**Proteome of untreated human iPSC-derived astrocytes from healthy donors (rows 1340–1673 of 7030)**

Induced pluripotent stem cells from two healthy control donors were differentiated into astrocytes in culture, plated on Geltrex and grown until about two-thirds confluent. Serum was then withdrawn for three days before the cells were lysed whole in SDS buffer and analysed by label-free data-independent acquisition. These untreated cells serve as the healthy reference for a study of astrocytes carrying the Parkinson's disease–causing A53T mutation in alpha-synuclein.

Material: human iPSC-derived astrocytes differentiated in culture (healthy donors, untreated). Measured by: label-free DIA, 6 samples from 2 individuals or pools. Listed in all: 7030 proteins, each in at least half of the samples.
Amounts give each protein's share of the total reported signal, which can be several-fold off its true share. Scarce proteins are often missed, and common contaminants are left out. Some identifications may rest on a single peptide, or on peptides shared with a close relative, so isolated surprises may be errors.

rank	symbol	name	share (ppm)	seen in
1340	PDLIM4	PDZ and LIM domain protein 4	110	6/6
1341	SOD2	Superoxide dismutase [Mn], mitochondrial	110	6/6
1342	ATP6V1H	V-type proton ATPase subunit H	100	6/6
1343	RAB34	Ras-related protein Rab-34	100	6/6
1344	PC	Pyruvate carboxylase, mitochondrial	100	6/6
1345	NSDHL	Sterol-4-alpha-carboxylate 3-dehydrogenase, decarboxylating	100	6/6
1346	PCYT1A	Choline-phosphate cytidylyltransferase A	100	6/6
1347	MEST	Mesoderm-specific transcript homolog protein	100	6/6
1348	RANBP2	E3 SUMO-protein ligase RanBP2	100	6/6
1349	DTD1	D-aminoacyl-tRNA deacylase 1	100	6/6
1350	PNP	Purine nucleoside phosphorylase	100	6/6
1351	INF2	Inverted formin-2	100	6/6
1352	CYBRD1	Plasma membrane ascorbate-dependent reductase CYBRD1	100	6/6
1353	NPLOC4	Nuclear protein localization protein 4 homolog	100	6/6
1354	CNTNAP1	Contactin-associated protein 1	100	6/6
1355	TMEM205	Transmembrane protein 205	100	6/6
1356	TES	Testin	100	6/6
1357	AKAP17A	A-kinase anchor protein 17A	100	6/6
1358	ACBD3	Golgi resident protein GCP60	100	6/6
1359	SYNM	Synemin	100	6/6
1360	DNM1	Dynamin-1	100	6/6
1361	MYO1B	Unconventional myosin-Ib	100	6/6
1362	RMDN1	Regulator of microtubule dynamics protein 1	100	6/6
1363	AHCYL1/AHCYL2	S-adenosylhomocysteine hydrolase-like protein 1	100	6/6
1364	SRPRB	Signal recognition particle receptor subunit beta	100	6/6
1365	NMT1	Glycylpeptide N-tetradecanoyltransferase 1	100	6/6
1366	MCCC1	Methylcrotonoyl-CoA carboxylase subunit alpha, mitochondrial	100	6/6
1367	KHSRP	Far upstream element-binding protein 2	100	6/6
1368	ITGB5	Integrin beta-5	100	6/6
1369	CRIP2	Cysteine-rich protein 2	100	6/6
1370	TMEM165	Putative divalent cation/proton antiporter TMEM165	100	6/6
1371	COPS2	COP9 signalosome complex subunit 2	100	6/6
1372	EPHX1	Epoxide hydrolase 1	100	6/6
1373	GRHPR	Glyoxylate reductase/hydroxypyruvate reductase	100	6/6
1374	NECAP2	Adaptin ear-binding coat-associated protein 2	100	6/6
1375	SYNC	Syncoilin	100	6/6
1376	ARFGAP3	ADP-ribosylation factor GTPase-activating protein 3	100	6/6
1377	CASP3	Caspase-3	100	6/6
1378	AAK1	AP2-associated protein kinase 1	100	6/6
1379	SNX1	Sorting nexin-1	100	6/6
1380	HEBP1	Heme-binding protein 1	100	6/6
1381	MRI1	Methylthioribose-1-phosphate isomerase	100	6/6
1382	RAB21	Ras-related protein Rab-21	100	6/6
1383	PMPCA	Mitochondrial-processing peptidase subunit alpha	100	6/6
1384	METAP2	Methionine aminopeptidase 2	100	6/6
1385	MGST3	Glutathione S-transferase 3, mitochondrial	100	6/6
1386	WASF1	Actin-binding protein WASF1	100	6/6
1387	TFG	Protein TFG	100	6/6
1388	CDV3	Protein CDV3 homolog	100	6/6
1389	ARL1	ADP-ribosylation factor-like protein 1	100	6/6
1390	VCAN	Versican core protein	100	6/6
1391	CACYBP	Calcyclin-binding protein	100	6/6
1392	DDHD1	Phospholipase DDHD1	100	5/6
1393	TMEM106B	Transmembrane protein 106B	100	6/6
1394	TRUB1	Pseudouridylate synthase TRUB1	100	6/6
1395	NUDT3	Diphosphoinositol polyphosphate phosphohydrolase 1	100	6/6
1396	BLMH	Bleomycin hydrolase	100	6/6
1397	H2AZ1/H2AZ2	Histone H2A.Z	100	6/6
1398	MRPL24	Large ribosomal subunit protein uL24m	100	6/6
1399	RDH11	Retinol dehydrogenase 11	100	6/6
1400	COPS3	COP9 signalosome complex subunit 3	100	6/6
1401	LIPA	Lysosomal acid lipase/cholesteryl ester hydrolase	100	6/6
1402	HAGH	Hydroxyacylglutathione hydrolase, mitochondrial	100	6/6
1403	RRP1	Ribosomal RNA processing protein 1 homolog A	100	6/6
1404	RAPGEF2	Rap guanine nucleotide exchange factor 2	100	6/6
1405	CNIH4	Protein cornichon homolog 4	100	6/6
1406	SLC2A1	Solute carrier family 2, facilitated glucose transporter member 1	100	6/6
1407	SH3BGRL	Adapter SH3BGRL	100	6/6
1408	GOT1	Aspartate aminotransferase, cytoplasmic	100	6/6
1409	PDGFRB	Platelet-derived growth factor receptor beta	100	6/6
1410	EPB41L2	Band 4.1-like protein 2	100	6/6
1411	ABCF2	ATP-binding cassette sub-family F member 2	99	6/6
1412	ZC3HAV1	Zinc finger CCCH-type antiviral protein 1	99	6/6
1413	CLINT1	Clathrin interactor 1	99	6/6
1414	RALA	Ras-related protein Ral-A	99	6/6
1415	IPO7	Importin-7	99	6/6
1416	SRSF9	Serine/arginine-rich splicing factor 9	99	6/6
1417	DNM1L	Dynamin-1-like protein	99	6/6
1418	DPM1	Dolichol-phosphate mannosyltransferase subunit 1	99	6/6
1419	CBR3/CBR1	Carbonyl reductase [NADPH] 3	99	6/6
1420	SPTLC1	Serine palmitoyltransferase 1	99	6/6
1421	GPC1	Glypican-1	98	6/6
1422	BLM	RecQ-like DNA helicase BLM	98	6/6
1423	CLIP1	CAP-Gly domain-containing linker protein 1	98	6/6
1424	NCLN	BOS complex subunit NCLN	98	6/6
1425	RABEP1	Rab GTPase-binding effector protein 1	98	6/6
1426	FLOT2	Flotillin-2	98	6/6
1427	NDUFS2	NADH dehydrogenase [ubiquinone] iron-sulfur protein 2, mitochondrial	98	6/6
1428	SLC25A4	ADP/ATP translocase 1	98	6/6
1429	TMEM119	Transmembrane protein 119	98	4/6
1430	COL8A1	Collagen alpha-1(VIII) chain	98	6/6
1431	SUMO1	Small ubiquitin-related modifier 1	98	6/6
1432	ACSL4	Long-chain-fatty-acid--CoA ligase 4	98	6/6
1433	GTF2I	General transcription factor II-I	98	6/6
1434	DDX46	Probable ATP-dependent RNA helicase DDX46	97	6/6
1435	PPM1G	Protein phosphatase 1G	97	6/6
1436	MAP2K1	Dual specificity mitogen-activated protein kinase kinase 1	97	6/6
1437	NEDD8	Ubiquitin-like protein NEDD8	97	6/6
1438	CHMP4B	Charged multivesicular body protein 4b	97	6/6
1439	SLC16A3	Monocarboxylate transporter 4	97	6/6
1440	FAM114A1	Protein NOXP20	97	6/6
1441	TRIM25	E3 ubiquitin/ISG15 ligase TRIM25	97	6/6
1442	SRRM1	Serine/arginine repetitive matrix protein 1	97	6/6
1443	ZNF512	Zinc finger protein 512	97	6/6
1444	PARVA	Alpha-parvin	97	6/6
1445	PIGK	GPI-anchor transamidase	97	6/6
1446	TXLNA	Alpha-taxilin	97	6/6
1447	SRP54	Signal recognition particle subunit SRP54	97	6/6
1448	PRMT5	Protein arginine N-methyltransferase 5	96	6/6
1449	PFAS	Phosphoribosylformylglycinamidine synthase	96	6/6
1450	ABI2	Abl interactor 2	96	6/6
1451	ECE1	Endothelin-converting enzyme 1	96	6/6
1452	GALNT1	Polypeptide N-acetylgalactosaminyltransferase 1	96	6/6
1453	EPHA2	Ephrin type-A receptor 2	96	6/6
1454	SNRPA1	U2 small nuclear ribonucleoprotein A'	96	6/6
1455	FADS2	Acyl-CoA 6-desaturase	96	6/6
1456	ANXA3	Annexin A3	96	6/6
1457	SLC25A12/SLC25A13	Electrogenic aspartate/glutamate antiporter SLC25A12, mitochondrial	96	6/6
1458	EEA1	Early endosome antigen 1	96	6/6
1459	TJP1	Tight junction protein 1	96	6/6
1460	NDUFB9	NADH dehydrogenase [ubiquinone] 1 beta subcomplex subunit 9	95	6/6
1461	HIBADH	3-hydroxyisobutyrate dehydrogenase, mitochondrial	95	6/6
1462	TST	Thiosulfate sulfurtransferase	95	6/6
1463	GOLIM4	Golgi integral membrane protein 4	95	6/6
1464	ACAA1	3-ketoacyl-CoA thiolase, peroxisomal	95	6/6
1465	ARHGEF7	Rho guanine nucleotide exchange factor 7	95	6/6
1466	ATXN2L	Ataxin-2-like protein	95	6/6
1467	CDH2	Cadherin-2	95	6/6
1468	TCOF1	Treacle protein	95	6/6
1469	PMM2	Phosphomannomutase 2	95	6/6
1470	PARP4	Protein mono-ADP-ribosyltransferase PARP4	95	6/6
1471	RRM2B	Ribonucleoside-diphosphate reductase subunit M2 B	95	6/6
1472	PACS1	Phosphofurin acidic cluster sorting protein 1	95	6/6
1473	FUBP3	Far upstream element-binding protein 3	95	6/6
1474	MTPN	Myotrophin	94	6/6
1475	MAP1LC3A	Microtubule-associated protein 1 light chain 3 alpha	94	6/6
1476	WDR18	WD repeat-containing protein 18	94	6/6
1477	DNAJC3	DnaJ homolog subfamily C member 3	94	6/6
1478	SLK	STE20-like serine/threonine-protein kinase	94	6/6
1479	CKAP5	Cytoskeleton-associated protein 5	94	6/6
1480	ATL3	Atlastin-3	94	6/6
1481	TP53BP1	TP53-binding protein 1	94	6/6
1482	TRIP10	Cdc42-interacting protein 4	94	6/6
1483	ITSN1	Intersectin-1	94	6/6
1484	PICALM	Phosphatidylinositol-binding clathrin assembly protein	94	6/6
1485	LYPLA1	Acyl-protein thioesterase 1	94	6/6
1486	TMED5	Transmembrane emp24 domain-containing protein 5	94	6/6
1487	NIPSNAP2	Protein NipSnap homolog 2	94	6/6
1488	LSM4	U6 snRNA-associated Sm-like protein LSm4	93	6/6
1489	CLU	Clusterin	93	6/6
1490	PPP1R18	Phostensin	93	6/6
1491	HPRT1	Hypoxanthine-guanine phosphoribosyltransferase	93	6/6
1492	PSMD5	26S proteasome non-ATPase regulatory subunit 5	93	6/6
1493	PLCB3	1-phosphatidylinositol 4,5-bisphosphate phosphodiesterase beta-3	93	6/6
1494	NDUFA12	NADH dehydrogenase [ubiquinone] 1 alpha subcomplex subunit 12	93	6/6
1495	MGST2	Microsomal glutathione S-transferase 2	93	6/6
1496	PGRMC1	Membrane-associated progesterone receptor component 1	93	6/6
1497	CFL2	Cofilin-2	93	6/6
1498	SNX3	Sorting nexin-3	93	6/6
1499	SRP68	Signal recognition particle subunit SRP68	93	6/6
1500	GLS	Glutaminase kidney isoform, mitochondrial	93	6/6
1501	PACSIN2	Protein kinase C and casein kinase substrate in neurons protein 2	93	6/6
1502	PGM2	Phosphopentomutase	93	6/6
1503	MAPRE1	Microtubule-associated protein RP/EB family member 1	93	6/6
1504	PSMF1	Proteasome inhibitor PI31 subunit	92	6/6
1505	TIPRL	TIP41-like protein	92	6/6
1506	PRPF4	U4/U6 small nuclear ribonucleoprotein Prp4	92	6/6
1507	USP9X	Ubiquitin carboxyl-terminal hydrolase 9X	92	6/6
1508	PIP4K2C	Phosphatidylinositol 5-phosphate 4-kinase type-2 gamma	92	6/6
1509	PKLR	Pyruvate kinase PKLR	92	6/6
1510	ACP2	Lysosomal acid phosphatase	92	6/6
1511	IPO9	Importin-9	92	6/6
1512	ARHGAP17	Rho GTPase-activating protein 17	92	6/6
1513	SEMA3A	Semaphorin-3A	92	5/6
1514	NUDT21	Cleavage and polyadenylation specificity factor subunit 5	92	6/6
1515	ALDH1A1/ALDH2/ALDH1B1/…	Aldehyde dehydrogenase 1A1	92	6/6
1516	IDH3A	Isocitrate dehydrogenase [NAD] subunit alpha, mitochondrial	92	6/6
1517	HNRNPLL	Heterogeneous nuclear ribonucleoprotein L-like	92	6/6
1518	MRPL15	Large ribosomal subunit protein uL15m	92	6/6
1519	UBR4	E3 ubiquitin-protein ligase UBR4	91	6/6
1520	RAB8A	Ras-related protein Rab-8A	91	6/6
1521	FAM50A	Protein FAM50A	91	6/6
1522	CARM1	Histone-arginine methyltransferase CARM1	91	6/6
1523	UBTF	Nucleolar transcription factor 1	91	6/6
1524	BDH2	Dehydrogenase/reductase SDR family member 6	91	6/6
1525	DDX23	Probable ATP-dependent RNA helicase DDX23	91	6/6
1526	COL6A2	Collagen alpha-2(VI) chain	91	6/6
1527	ESYT2	Extended synaptotagmin-2	91	6/6
1528	EIF2AK2	Interferon-induced, double-stranded RNA-activated protein kinase	91	6/6
1529	PSMB8	Proteasome subunit beta type-8	91	6/6
1530	PPP5C	Serine/threonine-protein phosphatase 5	91	6/6
1531	MAGOH/MAGOHB	Protein mago nashi homolog	90	6/6
1532	USP10	Ubiquitin carboxyl-terminal hydrolase 10	90	6/6
1533	UNC45A	Protein unc-45 homolog A	90	6/6
1534	LMOD1	Leiomodin-1	90	6/6
1535	PRKACA/PRKACB	cAMP-dependent protein kinase catalytic subunit alpha	90	6/6
1536	EFHD2	EF-hand domain-containing protein D2	90	6/6
1537	GSTM3	Glutathione S-transferase Mu 3	90	6/6
1538	MAGT1	Dolichyl-diphosphooligosaccharide--protein glycosyltransferase subunit MAGT1	90	6/6
1539	SF3A1	Splicing factor 3A subunit 1	90	6/6
1540	SDK1	Protein sidekick-1	90	6/6
1541	COX6C	Cytochrome c oxidase subunit 6C	90	6/6
1542	DLG1	Disks large homolog 1	90	6/6
1543	LGALS3	Galectin-3	90	6/6
1544	NDUFB10	NADH dehydrogenase [ubiquinone] 1 beta subcomplex subunit 10	90	6/6
1545	NEDD4L	E3 ubiquitin-protein ligase NEDD4-like	90	6/6
1546	DDAH1	N(G),N(G)-dimethylarginine dimethylaminohydrolase 1	90	6/6
1547	FAM120A	Constitutive coactivator of PPAR-gamma-like protein 1	90	6/6
1548	ITGA4	Integrin alpha-4	90	6/6
1549	DDRGK1	DDRGK domain-containing protein 1	89	6/6
1550	TAP1	Antigen peptide transporter 1	89	6/6
1551	AGA	N(4)-(beta-N-acetylglucosaminyl)-L-asparaginase	89	6/6
1552	TPR	Nucleoprotein TPR	89	6/6
1553	SLC16A1	Monocarboxylate transporter 1	89	6/6
1554	DNAJB4	DnaJ homolog subfamily B member 4	89	6/6
1555	OAT	Ornithine aminotransferase, mitochondrial	89	6/6
1556	TSFM	Elongation factor Ts, mitochondrial	89	6/6
1557	CMPK1	UMP-CMP kinase	89	6/6
1558	PITPNB	Phosphatidylinositol transfer protein beta isoform	89	6/6
1559	NNMT	Nicotinamide N-methyltransferase	89	6/6
1560	SH3PXD2B	SH3 and PX domain-containing protein 2B	89	6/6
1561	AKR7A2	Aflatoxin B1 aldehyde reductase member 2	89	6/6
1562	MME	Neprilysin	89	6/6
1563	CPPED1	Serine/threonine-protein phosphatase CPPED1	89	6/6
1564	CCDC124	Coiled-coil domain-containing protein 124	89	6/6
1565	RAB11B	Ras-related protein Rab-11B	89	6/6
1566	CYFIP1	Cytoplasmic FMR1-interacting protein 1	89	6/6
1567	RRS1	Ribosome biogenesis regulatory protein homolog	89	6/6
1568	ADSL	Adenylosuccinate lyase	89	6/6
1569	RBM4B/RBM4	RNA-binding protein 4B	89	6/6
1570	GNL1	Guanine nucleotide-binding protein-like 1	89	6/6
1571	TOR4A	Torsin-4A	89	6/6
1572	MMS19	MMS19 nucleotide excision repair protein homolog	89	6/6
1573	DCBLD2	Discoidin, CUB and LCCL domain-containing protein 2	89	6/6
1574	NSUN2	RNA cytosine C(5)-methyltransferase NSUN2	88	6/6
1575	AIMP2	Aminoacyl tRNA synthase complex-interacting multifunctional protein 2	88	6/6
1576	NRBP1	Nuclear receptor-binding protein	88	6/6
1577	CPA4	Carboxypeptidase A4	88	6/6
1578	DCTN5	Dynactin subunit 5	88	6/6
1579	CDC25C	M-phase inducer phosphatase 3	88	5/6
1580	APOOL	MICOS complex subunit MIC27	88	6/6
1581	ANXA7	Annexin A7	88	6/6
1582	UBA2	SUMO-activating enzyme subunit 2	88	6/6
1583	CDS2	Phosphatidate cytidylyltransferase 2	88	6/6
1584	H6PD	GDH/6PGL endoplasmic bifunctional protein	88	6/6
1585	PRPF40A	Pre-mRNA-processing factor 40 homolog A	88	6/6
1586	CLIP2	CAP-Gly domain-containing linker protein 2	88	6/6
1587	CIAPIN1	Anamorsin	88	6/6
1588	SNRPGP15/SNRPG	Putative small nuclear ribonucleoprotein G-like protein 15	88	6/6
1589	AP1B1	AP-1 complex subunit beta-1	88	6/6
1590	VPS4B	Vacuolar protein sorting-associated protein 4B	88	6/6
1591	RHEB	GTP-binding protein Rheb	88	6/6
1592	Q6ZSR9	Uncharacterized protein FLJ45252	88	6/6
1593	DPP9	Dipeptidyl peptidase 9	87	6/6
1594	CAV2	Caveolin-2	87	6/6
1595	NDUFS4	NADH dehydrogenase [ubiquinone] iron-sulfur protein 4, mitochondrial	87	6/6
1596	DNAJB1	DnaJ homolog subfamily B member 1	87	6/6
1597	PGP	Glycerol-3-phosphate phosphatase	87	6/6
1598	CBR1	Carbonyl reductase [NADPH] 1	87	6/6
1599	SHC1	SHC-transforming protein 1	87	6/6
1600	SORD	Sorbitol dehydrogenase	87	6/6
1601	SEC11A	Signal peptidase complex catalytic subunit SEC11A	87	6/6
1602	RCC2	Protein RCC2	87	6/6
1603	TNS3	Tensin-3	87	6/6
1604	ZNF106	Zinc finger protein 106	86	6/6
1605	PGLS	6-phosphogluconolactonase	86	6/6
1606	PRRC2C	Protein PRRC2C	86	6/6
1607	EIF3F	Eukaryotic translation initiation factor 3 subunit F	86	6/6
1608	ARPC5	Actin-related protein 2/3 complex subunit 5	86	6/6
1609	STX7	Syntaxin-7	86	6/6
1610	CLTA	Clathrin light chain A	86	6/6
1611	GSDME	Gasdermin-E	86	6/6
1612	PDCD11	Protein RRP5 homolog	86	6/6
1613	TPD52L2	Tumor protein D54	86	6/6
1614	PCYT2	Ethanolamine-phosphate cytidylyltransferase	85	6/6
1615	GMPPB	Mannose-1-phosphate guanylyltransferase catalytic subunit beta	85	6/6
1616	AKR1E2	1,5-anhydro-D-fructose reductase	85	6/6
1617	CD81	CD81 antigen	85	6/6
1618	HDHD5	Haloacid dehalogenase-like hydrolase domain-containing 5	85	6/6
1619	CUL2	Cullin-2	85	6/6
1620	NEXN	Nexilin	85	6/6
1621	UBXN1	UBX domain-containing protein 1	85	6/6
1622	LNPEP	Leucyl-cystinyl aminopeptidase	85	6/6
1623	CAND2/CAND1	Cullin-associated NEDD8-dissociated protein 2	85	6/6
1624	TSR1	Pre-rRNA-processing protein TSR1 homolog	85	6/6
1625	EIF3M	Eukaryotic translation initiation factor 3 subunit M	85	6/6
1626	DRG2	Developmentally-regulated GTP-binding protein 2	85	6/6
1627	LUZP1	Leucine zipper protein 1	85	6/6
1628	DKC1	H/ACA ribonucleoprotein complex subunit DKC1	85	6/6
1629	ACADM	Medium-chain specific acyl-CoA dehydrogenase, mitochondrial	84	6/6
1630	PAK1	Serine/threonine-protein kinase PAK 1	84	6/6
1631	AFG3L2	Mitochondrial inner membrane m-AAA protease component AFG3L2	84	6/6
1632	ARHGAP18	Rho GTPase-activating protein 18	84	6/6
1633	ARIH1	E3 ubiquitin-protein ligase ARIH1	84	6/6
1634	ATP6AP1	V-type proton ATPase subunit S1	84	6/6
1635	GFM1	Elongation factor G, mitochondrial	84	6/6
1636	PGRMC2	Membrane-associated progesterone receptor component 2	84	6/6
1637	FAT1	Protocadherin Fat 1	84	6/6
1638	CTSA	Lysosomal protective protein	84	6/6
1639	TOLLIP	Toll-interacting protein	84	6/6
1640	ILK	Scaffold protein ILK	84	6/6
1641	ASNS	Asparagine synthetase [glutamine-hydrolyzing]	84	6/6
1642	KYAT3	Kynurenine--oxoglutarate transaminase 3	84	6/6
1643	NEMF	Ribosome quality control complex subunit NEMF	83	6/6
1644	DNAJC11	DnaJ homolog subfamily C member 11	83	6/6
1645	COMT	Catechol O-methyltransferase	83	6/6
1646	HGS	Hepatocyte growth factor-regulated tyrosine kinase substrate	83	6/6
1647	CBX5	Chromobox protein homolog 5	83	6/6
1648	PIP4K2B	Phosphatidylinositol 5-phosphate 4-kinase type-2 beta	83	6/6
1649	GSPT2	Eukaryotic peptide chain release factor GTP-binding subunit ERF3B	83	6/6
1650	DNPEP	Aspartyl aminopeptidase	83	6/6
1651	NHSL3	NHS-like protein 3	83	6/6
1652	LEMD2	LEM domain-containing protein 2	83	6/6
1653	SUMF2	Inactive C-alpha-formylglycine-generating enzyme 2	83	6/6
1654	AP1G1	AP-1 complex subunit gamma-1	83	6/6
1655	SAP18	Histone deacetylase complex subunit SAP18	83	6/6
1656	MYLK	Myosin light chain kinase, smooth muscle	83	6/6
1657	SLC3A2	Amino acid transporter heavy chain SLC3A2	83	6/6
1658	DYNC1LI1	Cytoplasmic dynein 1 light intermediate chain 1	83	6/6
1659	BIN1	Myc box-dependent-interacting protein 1	83	6/6
1660	IPO4	Importin-4	83	6/6
1661	GSTK1	Glutathione S-transferase kappa 1	83	6/6
1662	SLC25A22	Mitochondrial glutamate carrier 1	83	6/6
1663	SUCLG2	Succinate--CoA ligase [GDP-forming] subunit beta, mitochondrial	83	6/6
1664	TIMM44	Mitochondrial import inner membrane translocase subunit TIM44	82	6/6
1665	H1-3	Histone H1.3	82	5/6
1666	HINT1	Adenosine 5'-monophosphoramidase HINT1	82	6/6
1667	NPC1	NPC intracellular cholesterol transporter 1	82	6/6
1668	ATP5IF1	ATPase inhibitor, mitochondrial	82	6/6
1669	ERAP1	Endoplasmic reticulum aminopeptidase 1	82	6/6
1670	NT5DC2	5'-nucleotidase domain-containing protein 2	82	6/6
1671	NUP188	Nucleoporin NUP188	82	6/6
1672	TBL2	Transducin beta-like protein 2	82	6/6
1673	EPS8	Epidermal growth factor receptor kinase substrate 8	82	6/6